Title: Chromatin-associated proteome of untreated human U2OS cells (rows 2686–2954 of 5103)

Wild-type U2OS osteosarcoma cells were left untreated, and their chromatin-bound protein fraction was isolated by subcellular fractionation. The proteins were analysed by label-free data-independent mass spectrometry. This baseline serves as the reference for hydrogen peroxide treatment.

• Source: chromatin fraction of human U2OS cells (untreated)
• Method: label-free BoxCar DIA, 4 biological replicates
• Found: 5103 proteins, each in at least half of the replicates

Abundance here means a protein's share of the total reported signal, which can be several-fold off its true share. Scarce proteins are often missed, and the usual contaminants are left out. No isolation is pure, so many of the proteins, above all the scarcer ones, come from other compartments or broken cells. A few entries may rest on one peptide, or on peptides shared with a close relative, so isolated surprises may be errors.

Rank	Symbol	Protein name	Abundance (ppm)	Seen in	Usual location
2686	DPM3	Dolichol-phosphate mannosyltransferase subunit 3	22	4/4	endoplasmic reticulum
2687	IFNGR2	Interferon gamma receptor 2	22	4/4	cell membrane and cytoplasmic vesicle membrane
2688	DCUN1D3	DCN1-like protein 3	22	4/4	cell membrane and cytoplasm
2689	PCBD2	Pterin-4-alpha-carbinolamine dehydratase 2	22	4/4	
2690	LRCH1	Leucine-rich repeat and calponin homology domain-containing protein 1	22	4/4	cytoplasm
2691	LONP2	Lon protease homolog 2, peroxisomal	22	4/4	peroxisome
2692	HK2	Hexokinase-2	22	4/4	mitochondrion and cytoplasm
2693	TMLHE	Trimethyllysine dioxygenase, mitochondrial	22	4/4	mitochondrion
2694	ELP1	Elongator complex protein 1	22	4/4	cytoplasm and nucleus
2695	KLF5	Krueppel-like factor 5	22	4/4	nucleus
2696	ORC4	Origin recognition complex subunit 4	22	4/4	nucleus
2697	SKIC3	Superkiller complex protein 3	22	4/4	cytoplasm and nucleus
2698	ZNF579	Zinc finger protein 579	22	4/4	nucleus
2699	CHTF18	Chromosome transmission fidelity protein 18 homolog	22	4/4	nucleus
2700	NDUFB7	NADH dehydrogenase [ubiquinone] 1 beta subcomplex subunit 7	22	4/4	mitochondrion
2701	ANXA5	Annexin A5	22	4/4	
2702	MAP4	Microtubule-associated protein 4	22	4/4	cytoplasm and cytoskeleton
2703	LYN	Tyrosine-protein kinase Lyn	22	4/4	cell membrane and nucleus
2704	PPP3CC/PPP3CA	Serine/threonine-protein phosphatase 2B catalytic subunit gamma isoform	22	4/4	mitochondrion
2705	NDUFA6	NADH dehydrogenase [ubiquinone] 1 alpha subcomplex subunit 6	22	4/4	mitochondrion
2706	MSH3	DNA mismatch repair protein Msh3	22	4/4	
2707	FHL3	Four and a half LIM domains protein 3	22	4/4	nucleus and cytoplasm
2708	NCAPH2	Condensin-2 complex subunit H2	22	4/4	nucleus and chromosome
2709	PTPN11	Tyrosine-protein phosphatase non-receptor type 11	22	4/4	cytoplasm and nucleus
2710	DUT	Deoxyuridine 5'-triphosphate nucleotidohydrolase, mitochondrial	22	4/4	nucleus and mitochondrion
2711	SLC43A3	Equilibrative nucleobase transporter 1	22	4/4	basolateral cell membrane
2712	TP53BP2	Apoptosis-stimulating of p53 protein 2	22	4/4	cytoplasm and perinuclear region
2713	ASH1L	Histone-lysine N-methyltransferase ASH1L	22	4/4	nucleus and cell junction
2714	ISCA2	Iron-sulfur cluster assembly 2 homolog, mitochondrial	22	4/4	mitochondrion
2715	ASPM	Abnormal spindle-like microcephaly-associated protein	22	4/4	cytoplasm and cytoskeleton
2716	AKAP8L	A-kinase anchor protein 8-like	22	4/4	nucleus and pml body
2717	MRPL55	Large ribosomal subunit protein mL55	22	4/4	mitochondrion
2718	LIMCH1	LIM and calponin homology domains-containing protein 1	22	4/4	cytoplasm and cytoskeleton
2719	ALDH4A1	Delta-1-pyrroline-5-carboxylate dehydrogenase, mitochondrial	22	4/4	mitochondrion
2720	NMNAT1	Nicotinamide/nicotinic acid mononucleotide adenylyltransferase 1	22	4/4	nucleus
2721	AP1S2/AP1S1	AP-1 complex subunit sigma-2	22	4/4	Golgi and cytoplasmic vesicle membrane
2722	MELTF	Melanotransferrin	22	4/4	cell membrane
2723	GNL3L	Guanine nucleotide-binding protein-like 3-like protein	22	4/4	nucleus and nucleolus
2724	NDUFB1	NADH dehydrogenase [ubiquinone] 1 beta subcomplex subunit 1	22	4/4	mitochondrion
2725	RBPMS2	RNA-binding protein with multiple splicing 2	22	4/4	cytoplasm and nucleus
2726	PRPF40B	Pre-mRNA-processing factor 40 homolog B	22	4/4	nucleus
2727	SP3	Transcription factor Sp3	22	4/4	nucleus and pml body
2728	TBC1D10B	TBC1 domain family member 10B	22	4/4	cytoplasm and cell membrane
2729	RRAGC	Ras-related GTP-binding protein C	22	4/4	cytoplasm and nucleus
2730	ZBTB43	Zinc finger and BTB domain-containing protein 43	22	4/4	nucleus
2731	HSDL1	Inactive hydroxysteroid dehydrogenase-like protein 1	22	4/4	mitochondrion
2732	UBE2E1/UBE2E3/UBE2E2	Ubiquitin-conjugating enzyme E2 E1	22	4/4	nucleus
2733	DCLRE1B	5' exonuclease Apollo	22	4/4	chromosome and telomere
2734	STRN4	Striatin-4	22	4/4	cytoplasm
2735	EXOC1	Exocyst complex component 1	22	4/4	midbody and midbody ring
2736	CCDC25	Coiled-coil domain-containing protein 25	22	4/4	cell membrane and endomembrane system
2737	RPL22L1	Ribosomal protein eL22-like	22	4/4	
2738	STAT3	Signal transducer and activator of transcription 3	22	4/4	cytoplasm and nucleus
2739	NFKB2	Nuclear factor NF-kappa-B p100 subunit	22	4/4	nucleus and cytoplasm
2740	DYSF	Dysferlin	22	4/4	cell membrane and sarcolemma
2741	NECTIN1	Nectin-1	22	4/4	cell membrane and cell junction
2742	PSIP1	PC4 and SFRS1-interacting protein	21	4/4	nucleus
2743	LAMTOR3	Ragulator complex protein LAMTOR3	21	4/4	late endosome membrane
2744	NAA10	N-alpha-acetyltransferase 10	21	4/4	cytoplasm and nucleus
2745	MMTAG2	Multiple myeloma tumor-associated protein 2	21	4/4	
2746	PPP2R5E	Serine/threonine-protein phosphatase 2A 56 kDa regulatory subunit epsilon isoform	21	4/4	cytoplasm
2747	BRCA1	Breast cancer type 1 susceptibility protein	21	4/4	nucleus and chromosome
2748	OCRL	Inositol polyphosphate 5-phosphatase OCRL	21	4/4	cytoplasmic vesicle and phagosome membrane
2749	ACO2	Aconitate hydratase, mitochondrial	21	4/4	mitochondrion
2750	NHP2	H/ACA ribonucleoprotein complex subunit 2	21	4/4	nucleus and nucleolus
2751	CHP1	Calcineurin B homologous protein 1	21	4/4	nucleus and cytoplasm
2752	NMD3	60S ribosomal export protein NMD3	21	4/4	cytoplasm and nucleus
2753	CDK7	Cyclin-dependent kinase 7	21	4/4	nucleus and cytoplasm
2754	NME6	Nucleoside diphosphate kinase 6	21	4/4	
2755	SEMA3C	Semaphorin-3C	21	4/4	secreted
2756	RPS21	Small ribosomal subunit protein eS21	21	4/4	cytoplasm and cytosol
2757	FKBP10	Peptidyl-prolyl cis-trans isomerase FKBP10	21	4/4	endoplasmic reticulum
2758	COPS6	COP9 signalosome complex subunit 6	21	4/4	nucleus and cytoplasm
2759	POLR1H	DNA-directed RNA polymerase I subunit RPA12	21	4/4	nucleus and nucleolus
2760	HTR3A	5-hydroxytryptamine receptor 3A	21	4/4	postsynaptic cell membrane and cell membrane
2761	NAPG	Gamma-soluble NSF attachment protein	21	4/4	membrane and Golgi
2762	NUMBL	Numb-like protein	21	4/4	cytoplasm
2763	TUBGCP4	Gamma-tubulin complex component 4	21	4/4	cytoplasm and cytoskeleton
2764	EDC3	Enhancer of mRNA-decapping protein 3	21	4/4	cytoplasm and p-body
2765	TPP1	Tripeptidyl-peptidase 1	21	4/4	lysosome and melanosome
2766	C1orf167	Uncharacterized protein C1orf167	21	4/4	
2767	RECQL5	ATP-dependent DNA helicase Q5	21	4/4	nucleus and nucleoplasm
2768	MYL1/MYL3	Myosin light chain 1/3, skeletal muscle isoform	21	4/4	
2769	POGLUT2	Protein O-glucosyltransferase 2	21	4/4	endoplasmic reticulum
2770	MCAT	Malonyl-CoA-acyl carrier protein transacylase, mitochondrial	21	4/4	mitochondrion
2771	GNA13	Guanine nucleotide-binding protein subunit alpha-13	21	4/4	cell membrane and melanosome
2772	FHL1	Four and a half LIM domains protein 1	21	4/4	cytoplasm and nucleus
2773	LRRC8A	Volume-regulated anion channel subunit LRRC8A	21	4/4	cell membrane and lysosome
2774	PAWR	PRKC apoptosis WT1 regulator protein	21	4/4	cytoplasm and nucleus
2775	SQLE	Squalene monooxygenase	21	4/4	microsome membrane and endoplasmic reticulum
2776	ZNF281	Zinc finger protein 281	21	4/4	nucleus
2777	FIBP	Acidic fibroblast growth factor intracellular-binding protein	21	4/4	nucleus and endomembrane system
2778	IMMT	MICOS complex subunit MIC60	21	4/4	mitochondrion
2779	HCCS	Holocytochrome c-type synthase	21	4/4	mitochondrion and membrane
2780	FARSB	Phenylalanine--tRNA ligase beta subunit	21	4/4	cytoplasm
2781	ERCC6L	DNA excision repair protein ERCC-6-like	21	4/4	chromosome and centromere
2782	PIP4K2A	Phosphatidylinositol 5-phosphate 4-kinase type-2 alpha	21	4/4	cell membrane and nucleus
2783	FAM120B	Constitutive coactivator of peroxisome proliferator-activated receptor gamma	21	4/4	nucleus
2784	CNOT6	CCR4-NOT transcription complex subunit 6	21	4/4	cytoplasm and nucleus
2785	SWAP70	Switch-associated protein 70	21	4/4	cytoplasm and cell membrane
2786	MRM1	rRNA methyltransferase 1, mitochondrial	21	4/4	mitochondrion
2787	PCGF3	Polycomb group RING finger protein 3	21	4/4	nucleus and nucleoplasm
2788	PSME3	Proteasome activator complex subunit 3	21	4/4	nucleus and cytoplasm
2789	FAM91A1	Protein FAM91A1	21	4/4	Golgi and cytoplasmic vesicle
2790	MRPS18A	Large ribosomal subunit protein mL66	21	4/4	mitochondrion
2791	MRPL9	Large ribosomal subunit protein bL9m	21	4/4	mitochondrion
2792	ACOT2/ACOT1	Acyl-coenzyme A thioesterase 2, mitochondrial	21	4/4	mitochondrion
2793	TAF1C	TATA box-binding protein-associated factor RNA polymerase I subunit C	21	4/4	nucleus and nucleolus
2794	YY2/YY1	Transcription factor YY2	21	4/4	nucleus
2795	MAD2L2	Mitotic spindle assembly checkpoint protein MAD2B	21	3/4	nucleus and cytoplasm
2796	WRAP53	Telomerase Cajal body protein 1	21	4/4	nucleus and cajal body
2797	DCUN1D4/DCUN1D5	DCN1-like protein 4	21	4/4	nucleus
2798	ING3	Inhibitor of growth protein 3	21	4/4	nucleus
2799	DPYS	Dihydropyrimidinase	21	3/4	
2800	TK1	Thymidine kinase, cytosolic	21	4/4	cytoplasm
2801	CREBBP	CREB-binding protein	21	4/4	cytoplasm and nucleus
2802	TOMM22	Mitochondrial import receptor subunit TOM22 homolog	21	4/4	mitochondrion
2803	MRPL3	Large ribosomal subunit protein uL3m	21	4/4	mitochondrion
2804	CALCOCO2	Calcium-binding and coiled-coil domain-containing protein 2	21	4/4	cytoplasm and perinuclear region
2805	SCO2	Protein SCO2 homolog, mitochondrial	20	4/4	mitochondrion
2806	DIAPH1	Protein diaphanous homolog 1	20	4/4	cell membrane and cell projection
2807	WFS1	Wolframin	20	4/4	endoplasmic reticulum and cytoplasmic vesicle
2808	PXMP2	Peroxisomal membrane protein 2	20	4/4	peroxisome
2809	TRIM35	E3 ubiquitin-protein ligase TRIM35	20	4/4	cytoplasm and nucleus
2810	NOA1	Nitric oxide-associated protein 1	20	4/4	mitochondrion
2811	ITGA6	Integrin alpha-6	20	4/4	cell membrane
2812	DEK	Protein DEK	20	4/4	nucleus
2813	RASSF8	Ras association domain-containing protein 8	20	4/4	
2814	DDRGK1	DDRGK domain-containing protein 1	20	4/4	endoplasmic reticulum
2815	PDPR	Pyruvate dehydrogenase phosphatase regulatory subunit, mitochondrial	20	4/4	mitochondrion
2816	GOSR1	Golgi SNAP receptor complex member 1	20	4/4	Golgi
2817	LRCH2	Leucine-rich repeat and calponin homology domain-containing protein 2	20	4/4	
2818	EPB41/EPB41L3	Protein 4.1	20	4/4	cytoplasm and cytoskeleton
2819	AIFM2	Ferroptosis suppressor protein 1	20	4/4	lipid droplet and cell membrane
2820	COX6C	Cytochrome c oxidase subunit 6C	20	4/4	mitochondrion
2821	TFAP4	Transcription factor AP-4	20	4/4	nucleus
2822	SS18L1	Calcium-responsive transactivator	20	4/4	nucleus and chromosome
2823	RAB1B	Ras-related protein Rab-1B	20	4/4	cytoplasm and membrane
2824	CHMP6	Charged multivesicular body protein 6	20	4/4	endomembrane system and endosome membrane
2825	SMG8	Nonsense-mediated mRNA decay factor SMG8	20	4/4	
2826	GCDH	Glutaryl-CoA dehydrogenase, mitochondrial	20	4/4	mitochondrion
2827	ZNF445/ZNF92	Zinc finger protein 445	20	4/4	nucleus
2828	PTCD1	Pentatricopeptide repeat-containing protein 1, mitochondrial	20	4/4	mitochondrion
2829	BAG6	Large proline-rich protein BAG6	20	4/4	cytoplasm and cytosol
2830	SFN	14-3-3 protein sigma	20	4/4	cytoplasm and nucleus
2831	TFPT	TCF3 fusion partner	20	4/4	nucleus
2832	ESCO2	N-acetyltransferase ESCO2	20	4/4	nucleus and chromosome
2833	CRK	Adapter molecule crk	20	4/4	cytoplasm and cell membrane
2834	TMEM205	Transmembrane protein 205	20	4/4	membrane
2835	CCNB1	G2/mitotic-specific cyclin-B1	20	4/4	cytoplasm and nucleus
2836	MED13L	Mediator of RNA polymerase II transcription subunit 13-like	20	4/4	nucleus
2837	PPP4C	Serine/threonine-protein phosphatase 4 catalytic subunit	20	4/4	cytoplasm and nucleus
2838	ASCC1	Activating signal cointegrator 1 complex subunit 1	20	4/4	nucleus
2839	LRCH3	DISP complex protein LRCH3	20	4/4	cytoplasm
2840	HSP90AB2P	Putative heat shock protein HSP 90-beta 2	20	4/4	cytoplasm
2841	SMAD4	Mothers against decapentaplegic homolog 4	20	4/4	cytoplasm and nucleus
2842	TACC1	Transforming acidic coiled-coil-containing protein 1	20	4/4	cytoplasm and nucleus
2843	SLAIN2	SLAIN motif-containing protein 2	20	4/4	cytoplasm and cytoskeleton
2844	FLYWCH1	FLYWCH-type zinc finger-containing protein 1	20	4/4	nucleus and chromosome
2845	OSBP	Oxysterol-binding protein 1	20	4/4	cytoplasm and cytosol
2846	TFG	Protein TFG	20	3/4	endoplasmic reticulum
2847	MRPL48	Large ribosomal subunit protein mL48	20	4/4	mitochondrion
2848	SENP7	Sentrin-specific protease 7	20	4/4	cytoplasm
2849	LRRFIP1/LRRFIP2	Leucine-rich repeat flightless-interacting protein 1	20	4/4	nucleus and cytoplasm
2850	ZNF217	Zinc finger protein 217	20	4/4	nucleus
2851	MRGBP	MRG/MORF4L-binding protein	20	4/4	nucleus
2852	KIF27	Kinesin-like protein KIF27	20	4/4	cytoplasm and cytoskeleton
2853	DNAJC3	DnaJ homolog subfamily C member 3	20	4/4	endoplasmic reticulum
2854	ACD	Adrenocortical dysplasia protein homolog	20	4/4	nucleus and chromosome
2855	PPP1R12C	Protein phosphatase 1 regulatory subunit 12C	20	4/4	cytoplasm and cytoskeleton
2856	SUCLG1	Succinate--CoA ligase [ADP/GDP-forming] subunit alpha, mitochondrial	20	4/4	mitochondrion
2857	BACH1	Transcription regulator protein BACH1	20	4/4	nucleus
2858	COPE	Coatomer subunit epsilon	20	4/4	cytoplasm and Golgi
2859	RNF114	E3 ubiquitin-protein ligase RNF114	20	4/4	cytoplasm and nucleus
2860	P3H2	Prolyl 3-hydroxylase 2	20	4/4	endoplasmic reticulum and sarcoplasmic reticulum
2861	DUSP11	RNA/RNP complex-1-interacting phosphatase	20	4/4	nucleus
2862	PPM1D	Protein phosphatase 1D	20	4/4	nucleus and cytoplasm
2863	ARID4B	AT-rich interactive domain-containing protein 4B	20	4/4	nucleus and cytoplasm
2864	TAF7	Transcription initiation factor TFIID subunit 7	20	4/4	nucleus
2865	MMUT	Methylmalonyl-CoA mutase, mitochondrial	20	4/4	mitochondrion and cytoplasm
2866	THBS1	Thrombospondin-1	20	4/4	secreted and cell surface
2867	UBE2K	Ubiquitin-conjugating enzyme E2 K	20	4/4	cytoplasm
2868	LRRC40	Leucine-rich repeat-containing protein 40	20	4/4	
2869	SPCS1	Isoform of Q9Y6A9, Microsomal signal peptidase 12 kDa subunit	19	4/4	
2870	ECHS1	Enoyl-CoA hydratase, mitochondrial	19	4/4	mitochondrion
2871	TRMU	Mitochondrial tRNA-specific 2-thiouridylase 1	19	4/4	mitochondrion
2872	TPX2	Targeting protein for Xklp2	19	4/4	nucleus and cytoplasm
2873	MXRA8	Matrix remodeling-associated protein 8	19	4/4	cell membrane and cell junction
2874	APTX	Aprataxin	19	4/4	nucleus and nucleoplasm
2875	POM121	Nuclear envelope pore membrane protein POM 121	19	4/4	nucleus and nuclear pore complex
2876	RALB	Ras-related protein Ral-B	19	4/4	cell membrane and midbody
2877	CAPN2	Calpain-2 catalytic subunit	19	4/4	cytoplasm and cell membrane
2878	NDUFB9	NADH dehydrogenase [ubiquinone] 1 beta subcomplex subunit 9	19	4/4	mitochondrion
2879	FLOT1	Flotillin-1	19	4/4	cell membrane and endosome
2880	TAF9B	Transcription initiation factor TFIID subunit 9B	19	4/4	nucleus
2881	PPP6C	Serine/threonine-protein phosphatase 6 catalytic subunit	19	4/4	mitochondrion and cytoplasm
2882	ADCK2	Uncharacterized aarF domain-containing protein kinase 2	19	4/4	mitochondrion and membrane
2883	COX20	Cytochrome c oxidase assembly protein COX20, mitochondrial	19	4/4	mitochondrion
2884	PAPOLG	Poly(A) polymerase gamma	19	4/4	nucleus
2885	DCAF1	DDB1- and CUL4-associated factor 1	19	4/4	cytoplasm and nucleus
2886	LSM14A	Protein LSM14 homolog A	19	4/4	cytoplasm and p-body
2887	PRKAG1	5'-AMP-activated protein kinase subunit gamma-1	19	4/4	
2888	ZNF830	Zinc finger protein 830	19	4/4	nucleus and chromosome
2889	FUT8	Alpha-(1,6)-fucosyltransferase	19	4/4	Golgi
2890	CCNE2	G1/S-specific cyclin-E2	19	3/4	nucleus
2891	FH	Fumarate hydratase, mitochondrial	19	4/4	mitochondrion and cytoplasm
2892	TUBGCP3	Gamma-tubulin complex component 3	19	4/4	cytoplasm and cytoskeleton
2893	LAMB2	Laminin subunit beta-2	19	4/4	secreted and extracellular space
2894	SEPHS1	Selenide, water dikinase 1	19	4/4	cell membrane and nucleus
2895	BCAP31	B-cell receptor-associated protein 31	19	4/4	endoplasmic reticulum
2896	CCDC93	Coiled-coil domain-containing protein 93	19	4/4	early endosome
2897	AHDC1	Transcription factor Gibbin	19	4/4	nucleus and chromosome
2898	RANBP1	Ran-specific GTPase-activating protein	19	4/4	
2899	MTERF4	Transcription termination factor 4, mitochondrial	19	4/4	mitochondrion
2900	ERBIN	Erbin	19	4/4	cell junction and hemidesmosome
2901	MRPS35	Small ribosomal subunit protein mS35	19	4/4	mitochondrion
2902	STK24	Serine/threonine-protein kinase 24	19	4/4	cytoplasm and nucleus
2903	ZC3HC1	Zinc finger C3HC-type protein 1	19	4/4	nucleus
2904	ZNF292	Zinc finger protein 292	19	4/4	nucleus
2905	ZNF687	Zinc finger protein 687	19	4/4	cytoplasm and nucleus
2906	TOMM40	Mitochondrial import receptor subunit TOM40 homolog	19	4/4	mitochondrion
2907	CNOT7	CCR4-NOT transcription complex subunit 7	19	4/4	nucleus and cytoplasm
2908	COPS2	COP9 signalosome complex subunit 2	19	4/4	cytoplasm and nucleus
2909	DNM1L	Dynamin-1-like protein	19	4/4	cytoplasm and cytosol
2910	CWF19L1	CWF19-like protein 1	19	4/4	
2911	CWF19L2	CWF19-like protein 2	19	4/4	
2912	UBE2S	Ubiquitin-conjugating enzyme E2 S	19	4/4	
2913	LAMC1	Laminin subunit gamma-1	19	4/4	secreted and extracellular space
2914	ZNF771	Zinc finger protein 771	19	4/4	nucleus
2915	ENO1	Alpha-enolase	19	4/4	cytoplasm and cell membrane
2916	NDUFAF7	Protein arginine methyltransferase NDUFAF7, mitochondrial	19	4/4	mitochondrion
2917	PKP3	Plakophilin-3	19	4/4	nucleus and cell junction
2918	PTRH2	Peptidyl-tRNA hydrolase 2, mitochondrial	19	4/4	mitochondrion
2919	MRPL23	Large ribosomal subunit protein uL23m	19	4/4	mitochondrion
2920	VPS11	Vacuolar protein sorting-associated protein 11 homolog	19	4/4	endosome and late endosome membrane
2921	UBE2T	Ubiquitin-conjugating enzyme E2 T	19	4/4	nucleus
2922	BAP1	Ubiquitin carboxyl-terminal hydrolase BAP1	19	4/4	cytoplasm and nucleus
2923	EXTL3	Exostosin-like 3	19	4/4	endoplasmic reticulum and Golgi
2924	USP8	Ubiquitin carboxyl-terminal hydrolase 8	19	4/4	cytoplasm and nucleus
2925	GFM1	Elongation factor G, mitochondrial	19	4/4	mitochondrion
2926	ZNF532	Zinc finger protein 532	19	4/4	nucleus
2927	IPO5/RANBP6	Importin-5	19	4/4	cytoplasm and nucleus
2928	SH3GL1	Endophilin-A2	19	4/4	cytoplasm and early endosome membrane
2929	GDAP1	Ganglioside-induced differentiation-associated protein 1	19	4/4	mitochondrion and cytoplasm
2930	ACTN2	Alpha-actinin-2	19	4/4	cytoplasm and myofibril
2931	GPKOW	G-patch domain and KOW motifs-containing protein	19	4/4	nucleus
2932	SRRM1	Serine/arginine repetitive matrix protein 1	19	4/4	nucleus
2933	MAOA	Amine oxidase [flavin-containing] A	19	4/4	mitochondrion
2934	RALGAPB	Ral GTPase-activating protein subunit beta	19	4/4	
2935	ZGPAT	Zinc finger CCCH-type with G patch domain-containing protein	19	4/4	nucleus
2936	NSUN4	5-cytosine rRNA methyltransferase NSUN4	19	4/4	mitochondrion
2937	CCNA2	Cyclin-A2	19	4/4	nucleus and cytoplasm
2938	OSBPL11	Oxysterol-binding protein-related protein 11	19	4/4	late endosome membrane and Golgi
2939	PPP2R5C/PPP2R5D	Serine/threonine-protein phosphatase 2A 56 kDa regulatory subunit gamma isoform	19	4/4	nucleus and chromosome
2940	HACL1	2-hydroxyacyl-CoA lyase 1	18	4/4	peroxisome
2941	WDR25	WD repeat-containing protein 25	18	4/4	
2942	DENND2B	DENN domain-containing protein 2B	18	4/4	cytoplasm and cell cortex
2943	LRCH4	Leucine-rich repeat and calponin homology domain-containing protein 4	18	4/4	cell membrane
2944	ZNF618	Zinc finger protein 618	18	4/4	nucleus and chromosome
2945	NAA30	N-alpha-acetyltransferase 30	18	4/4	cytoplasm and nucleus
2946	TEF	Thyrotroph embryonic factor	18	4/4	nucleus
2947	POP4	Ribonuclease P protein subunit p29	18	4/4	nucleus and nucleolus
2948	EFR3A	Protein EFR3 homolog A	18	4/4	cell membrane and cytoplasm
2949	MSL2	E3 ubiquitin-protein ligase MSL2	18	4/4	nucleus and chromosome
2950	HDAC6	Protein deacetylase HDAC6	18	4/4	cytoplasm and cytoskeleton
2951	LIG4	DNA ligase 4	18	4/4	nucleus
2952	RPP40	Ribonuclease P protein subunit p40	18	4/4	nucleus and nucleolus
2953	IQSEC1	IQ motif and SEC7 domain-containing protein 1	18	2/4	cytoplasm and nucleus
2954	PCK2	Phosphoenolpyruvate carboxykinase [GTP], mitochondrial	18	4/4	mitochondrion